Title: Hexokinase-2 (HK2) in Homo sapiens (entries 1 to 237 of 950)

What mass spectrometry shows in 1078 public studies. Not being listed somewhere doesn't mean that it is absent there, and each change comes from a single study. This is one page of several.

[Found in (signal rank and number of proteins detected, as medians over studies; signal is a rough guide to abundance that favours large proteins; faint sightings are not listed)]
Hep3B2.1-7 cells [#160 of 6600 (1 study)]
SK-MEL-28 cells [#180 of 7000 (2 studies, 75 to 290)]
NCI-H929 cells [#320 of 8500 (1 study)]
intestinal organoid monolayers (Homo sapiens with microbial community) [#310 of 6300 (1 study)]
KYSE-270 cells [#370 of 8300 (1 study)]
MFM223 and MDA-MB-231 cells [#340 of 6900 (1 study)]
U1 cells (Homo sapiens with Human immunodeficiency virus 1) [#330 of 6400 (1 study)]
cultured breast cell line [#390 of 6900 (1 study)]
occipital cortex [#300 of 3800 (1 study)]
intestinal epithelial cell monolayers [#380 of 5500 (1 study)]
SU.86.86 cells [#470 of 7900 (1 study)]
placenta barrier model [#450 of 7000 (1 study)]
NCI-H1568 cells [#460 of 7200 (1 study)]
enteroids [#450 of 6300 (1 study)]
SNU-423 cells [#460 of 6600 (1 study)]
ovarian clear cell carcinoma cells [#450 of 6100 (1 study)]
OCI-Ly1 cells [#520 of 7900 (1 study)]
prostate cancer organoids [#500 of 7100 (1 study)]
THP-1 macrophages (Homo sapiens with Vaccinia virus) [#530 of 7200 (1 study)]
JJN-3 cells [#570 of 8400 (1 study)]
brown adipocytes [#340 of 3100 (1 study)]
cancer cell lines [#520 of 6900 (2 studies, 340 to 700)]
OECM-1 cells [#520 of 6700 (1 study)]
monocytes (Homo sapiens with Zika virus) [#340 of 2800 (1 study)]
Mast97 cells [#610 of 8700 (1 study)]
NB4 cells [#460 of 4900 (2 studies, 390 to 530)]
LS180 cells [#690 of 11000 (1 study)]
lymphoblastoid cells [#400 of 3600 (2 studies, 230 to 580)]
retina [#430 of 4100 (2 studies, 370 to 490)]
fibroblasts (Homo sapiens with Murine respirovirus) [#570 of 7300 (1 study)]
iPS cells [#390 of 3400 (5 studies, 320 to 1900)]
prostate tumor orthograft (Homo sapiens with Mus musculus) [#380 of 3000 (1 study)]
K029A cells [#570 of 6600 (1 study)]
pleura [#540 of 5500 (1 study)]
lymphoma cell lines [#690 of 9100 (1 study)]
KM12 cells [#530 of 5500 (2 studies, 330 to 740)]
tumor pericytes [#540 of 5600 (1 study)]
KBM-7 cells [#640 of 7500 (1 study)]
embryoid bodies [#630 of 7200 (1 study)]
HPAC cells [#580 of 6100 (1 study)]
pericytes [#600 of 6500 (1 study)]
OCI-AML5 cells [#580 of 5900 (1 study)]
differentiated neurons [#430 of 3200 (1 study)]
OPM-2 cells [#680 of 8100 (1 study)]
hTERT RPE-1 cells [#640 of 7100 (3 studies, 610 to 1400)]
embryonic stem cells [#640 of 7100 (6 studies, 460 to 1700)]
cultured adipocytes [#590 of 6000 (1 study)]
RKO cells [#570 of 5600 (8 studies, middle half 470 to 700)]
blastocyst [#580 of 5800 (1 study)]
osteosarcoma cells [#650 of 7100 (1 study)]
temporal lobe [#480 of 3800 (1 study)]
Calu-3 cells (Homo sapiens with Severe acute respiratory syndrome coronavirus 2) [#670 of 7400 (4 studies, 480 to 1800)]
SW1990 cells [#660 of 7000 (1 study)]
MRC-5 cells [#610 of 5900 (1 study)]
adipocytes [#480 of 3700 (2 studies, 66 to 900)]
HAP1 cells [#680 of 7000 (11 studies, middle half 590 to 1100)]
MDA-MB-468 cells [#640 of 6200 (4 studies, 550 to 860)]
fibroblasts (Homo sapiens with human cytomegalovirus) [#660 of 6600 (1 study)]
KG-1 cells [#630 of 6000 (1 study)]
HFFF-TERT fibroblasts (Homo sapiens with Vaccinia virus) [#680 of 6900 (2 studies, 480 to 890)]
U-87 MG cells [#590 of 5200 (4 studies, 220 to 870)]
naive pluripotent stem cells [#540 of 4300 (1 study)]
MOLT-4 cells [#620 of 5600 (2 studies, 450 to 800)]
HepAD38 cells [#560 of 4400 (1 study)]
midbrain organoids [#670 of 6300 (1 study)]
HFFF2 cells (Homo sapiens with Human betaherpesvirus 5) [#710 of 6800 (1 study)]
iPSC-derived cardiac cells [#720 of 6800 (1 study)]
SIG-M5 cells [#680 of 5800 (1 study)]
medulla oblongata [#480 of 2900 (1 study)]
luminal progenitor cells [#680 of 5800 (1 study)]
ME-1 cells [#690 of 5800 (1 study)]
pericytes (Homo sapiens with Human immunodeficiency virus 1 with Severe acute respiratory syndrome coronavirus 2) [#740 of 6500 (1 study)]
Kasumi-1 cells [#620 of 4500 (3 studies, 430 to 940)]
MRC-5 cells (Homo sapiens with Simian adenovirus Y25 with Severe acute respiratory syndrome coronavirus 2) [#710 of 5900 (1 study)]
Mono-Mac-6 cells [#720 of 6000 (1 study)]
stem cell-derived cerebral organoids [#700 of 5600 (1 study)]
MAST109 cells [#870 of 8700 (1 study)]
BT-549 cells [#720 of 5900 (4 studies, 410 to 1500)]
HEL92.1.7 cells [#720 of 5800 (1 study)]
renal proximal tubular epithelial cells (Homo sapiens with BK polyomavirus) [#820 of 7500 (1 study)]
HFFF-TERT fibroblasts [#780 of 6900 (2 studies, 670 to 900)]
osteoblasts [#800 of 7100 (1 study)]
A673 cells [#730 of 5900 (2 studies, 260 to 1200)]
iPSC-derived cardioids [#640 of 4600 (1 study)]
SGBS preadipocytes [#490 of 2600 (1 study)]
SW620 cells [#780 of 6500 (5 studies, 720 to 1000)]
H9 embryonic stem cells [#650 of 4600 (1 study)]
293T cells (Homo sapiens with Severe acute respiratory syndrome coronavirus 2) [#840 of 7600 (1 study)]
GP2d cells [#770 of 6200 (1 study)]
renal proximal tubular epithelial cells [#840 of 7500 (1 study)]
urothelial cells (Homo sapiens with BK polyomavirus) [#840 of 7500 (1 study)]
BT-20 cells [#880 of 8100 (1 study)]
pericytes (Homo sapiens with Severe acute respiratory syndrome coronavirus 2) [#790 of 6500 (1 study)]
U937 cells [#720 of 5400 (6 studies, 350 to 1800)]
PSN1 cells [#930 of 8900 (1 study)]
urothelial tumoroids [#610 of 3800 (1 study)]
MDA-MB-231-LM2 cells [#740 of 5600 (1 study)]
granulosa cells [#630 of 4000 (4 studies, 390 to 910)]
neuroblastoma cells [#620 of 3800 (1 study)]
MM6 cells [#770 of 5900 (1 study)]
urothelial tumor cells [#610 of 3700 (1 study)]
1321N1 cells [#1000 of 11000 (1 study)]
RC-K8 cells [#890 of 7800 (1 study)]
SW480 and SW620 cells [#610 of 3700 (1 study)]
urothelial cells [#880 of 7500 (1 study)]
LM2 cells [#880 of 7400 (1 study)]
HFFF-TERT fibroblasts (Homo sapiens with Human betaherpesvirus 5) [#860 of 7000 (2 studies, 860 to 870)]
OCI-AML2 cells [#750 of 5200 (2 studies, 750 to 760)]
induced pluripotent stem cells [#870 of 7000 (20 studies, middle half 640 to 1000)]
KCNR cells [#980 of 8700 (1 study)]
RPMI-8226 cells [#830 of 6200 (2 studies, 630 to 1000)]
JeKo-1 cells [#790 of 5500 (1 study)]
iPSC-derived neuronal cells [#930 of 7600 (1 study)]
kidney tubular epithelial cells [#1000 of 9200 (1 study)]
MEL202 R625G-DEG cells [#950 of 7900 (1 study)]
NT2-D1 cells [#760 of 4800 (1 study)]
OCI cells [#590 of 2900 (1 study)]
ARPE-19 cells [#890 of 6600 (2 studies, 850 to 930)]
KM12C cells [#910 of 6800 (1 study)]
OKF6/TERT1 cells [#710 of 4100 (1 study)]
SKM-1 cells [#860 of 6000 (1 study)]
prostate cancer cells [#1000 of 8400 (2 studies, 560 to 1500)]
Huh7 cells (Homo sapiens with SARS coronavirus) [#890 of 6500 (1 study)]
143B cells [#750 of 4500 (1 study)]
HFFF2 cells [#910 of 6700 (1 study)]
mammary epithelial and breast cancer cell lines [#730 of 4300 (1 study)]
HaCaT cells (Homo sapiens with Human alphaherpesvirus 1) [#850 of 5800 (1 study)]
maternal-fetal contact region [#390 of 1200 (1 study)]
head and neck squamous cell carcinoma tumor [#1100 of 9200 (1 study)]
SaOS-2 cells [#940 of 7000 (1 study)]
SCC13 cells [#740 of 4400 (1 study)]
N/TERT keratinocytes [#770 of 4700 (1 study)]
A375 cells [#860 of 5900 (14 studies, middle half 680 to 1200)]
SNU-C5 cells (Homo sapiens with Escherichia coli) [#1100 of 9100 (1 study)]
EOL-1 cells [#870 of 5900 (1 study)]
SK-BR-3 cells [#850 of 5600 (3 studies, 280 to 2000)]
iPSC-derived neural cells [#1000 of 8300 (1 study)]
HBEC3-KT cells [#780 of 4600 (1 study)]
Huh7 cells (Homo sapiens with MERS coronavirus) [#960 of 6900 (1 study)]
NCI-H1975 cells [#860 of 5500 (2 studies, 760 to 960)]
MD55A3 cells [#1000 of 7700 (1 study)]
brain [#760 of 4300 (2 studies, 480 to 1000)]
PL-21 cells [#890 of 5700 (1 study)]
tumor-associated macrophages [#810 of 4700 (2 studies, 620 to 1000)]
Panc 10.05 cells [#880 of 5500 (1 study)]
cytotrophoblast progenitor cells [#640 of 2900 (1 study)]
HCT-15 cells [#870 of 5400 (1 study)]
SK-MEL-147 cells [#1100 of 8000 (1 study)]
GAMG cells [#1000 of 7000 (2 studies, 520 to 1500)]
NB1 cells [#1100 of 8300 (2 studies, 240 to 1900)]
ML-2 cells [#910 of 5800 (1 study)]
C1R cells [#570 of 2200 (1 study)]
HL-60 cells [#820 of 4600 (6 studies, 300 to 1300)]
SET-2 cells [#930 of 5900 (1 study)]
hepatic stellate cells [#970 of 6400 (1 study)]
blood neutrophils [#760 of 3900 (8 studies, middle half 530 to 1200)]
ES-2 cells [#850 of 4800 (1 study)]
RS4;11 cells [#940 of 5800 (1 study)]
COR-L24 cells [#1100 of 8500 (1 study)]
BLM cells [#1100 of 7700 (1 study)]
coronary artery smooth muscle cells [#780 of 4000 (1 study)]
LN-229 cells [#660 of 2900 (1 study)]
neuroepithelial stem cells [#700 of 3200 (1 study)]
MEG-01 cells [#1100 of 7300 (2 studies, 1000 to 1100)]
UM-UC-3 cells [#790 of 4100 (2 studies, 730 to 850)]
LN-18 cells [#590 of 2300 (1 study)]
SEM cells [#1100 of 8100 (1 study)]
parietal cortex [#750 of 3700 (1 study)]
LS174T cells [#860 of 4700 (2 studies, 840 to 870)]
cancer-associated fibroblasts [#1000 of 6700 (2 studies, 470 to 1600)]
PC-3 and PC-3M cells [#640 of 2600 (1 study)]
SUM159PT cells [#940 of 5600 (5 studies, 570 to 1700)]
SNU-C5 cells [#1100 of 8000 (1 study)]
cultured cancer cells [#1200 of 8300 (1 study)]
jejunal enteroids [#1000 of 6700 (1 study)]
UMRC-2 cells [#620 of 2400 (1 study)]
colon mucosa [#790 of 3700 (4 studies, 720 to 950)]
H4 cells [#920 of 5100 (1 study)]
A375R cells [#970 of 5600 (1 study)]
NCI-H660 cells [#1300 of 9500 (1 study)]
CD4+ T cells [#1100 of 7700 (3 studies, 940 to 2300)]
colon goblet cells [#1100 of 6800 (1 study)]
MUTZ-3 cells [#850 of 4200 (1 study)]
1BR3-hTERT cells [#1100 of 7400 (1 study)]
bladder cancer cell lines [#920 of 4900 (1 study)]
DKFZ-BT40 cells [#990 of 5600 (1 study)]
PeTa cells [#800 of 3700 (1 study)]
PC-3 cells [#1100 of 6400 (9 studies, middle half 530 to 1200)]
HK-2 cells (Homo sapiens with Severe acute respiratory syndrome coronavirus 2) [#880 of 4300 (1 study)]
HepG2 cells [#1000 of 5800 (21 studies, middle half 700 to 1600)]
SD-1 cells [#1000 of 5700 (1 study)]
embryo [#460 of 1200 (1 study)]
low-grade serous ovarian cancer cells [#780 of 3400 (1 study)]
MIA PaCa-2 cells [#1000 of 6100 (9 studies, middle half 830 to 1600)]
KG-1a cells [#1000 of 6000 (1 study)]
Calu-3 cells [#1200 of 7400 (2 studies, 520 to 1800)]
foreskin fibroblasts [#950 of 4900 (2 studies, 580 to 1300)]
D283 Med cells [#1300 of 9600 (1 study)]
SK-MEL-2 cells [#1100 of 6600 (1 study)]
K562 cells [#1100 of 6000 (22 studies, middle half 810 to 1400)]
GSC456 glioblastoma stem cells [#1200 of 7000 (1 study)]
fibroblasts [#1200 of 7000 (4 studies, 570 to 3000)]
UT-7 cells [#1100 of 5900 (1 study)]
cortical plate [#710 of 2600 (1 study)]
bronchial epithelial cells (Homo sapiens with Severe acute respiratory syndrome coronavirus 2) [#1000 of 5400 (1 study)]
PLB-985 cells [#1100 of 5900 (1 study)]
WM239A cells [#1200 of 7200 (1 study)]
RH36 cells [#920 of 4300 (1 study)]
mesenchymal stem cells [#1200 of 6900 (2 studies, 1000 to 1300)]
pancreatic ductal adenocarcinoma xenograft (Homo sapiens with Mus musculus) [#750 of 2800 (1 study)]
LP-1 cells [#1300 of 8100 (1 study)]
bone marrow stromal stem cells [#860 of 3700 (1 study)]
KM12SM cells [#1200 of 6700 (1 study)]
OV81.2 cells [#1200 of 7200 (1 study)]
OV231 cells [#1200 of 7200 (1 study)]
retinal pigment epithelium [#1200 of 7100 (1 study)]
HD-MB03 cells [#950 of 4300 (2 studies, 670 to 1200)]
H441 cells [#1300 of 7600 (3 studies, 950 to 1600)]
SH-SY5Y cells [#1300 of 7500 (13 studies, middle half 1000 to 1700)]
bone marrow mesenchymal stem cells [#1100 of 5500 (2 studies, 990 to 1200)]
distal colon [#570 of 1600 (1 study)]
HMC3 cells [#1300 of 8100 (2 studies, 970 to 1600)]
C3A cells [#860 of 3400 (1 study)]
SW48 cells [#850 of 3400 (1 study)]
293T cells [#1100 of 5400 (2 studies, 850 to 1300)]
VM-Cub-1 cells [#720 of 2400 (1 study)]
MV4-11 cells [#1200 of 6300 (6 studies, 710 to 2100)]
MelJuSo cells [#1000 of 5000 (2 studies, 1000 to 1100)]
OE33 cells [#1000 of 4600 (2 studies, 680 to 1300)]
MDA-MB-231 cells [#990 of 4500 (37 studies, middle half 540 to 1400)]
pancreatic tumor epithelium [#840 of 3200 (1 study)]
pancreatic stellate cells [#960 of 4200 (1 study)]
iPSC-derived macrophages [#1100 of 5300 (3 studies, 970 to 4100)]
gastric cancer cell lines [#1300 of 7500 (1 study)]
PEO1 cells [#1200 of 6300 (1 study)]
KM12L4a cells [#1100 of 5600 (1 study)]
cortical organoids [#1100 of 4900 (4 studies, 490 to 2800)]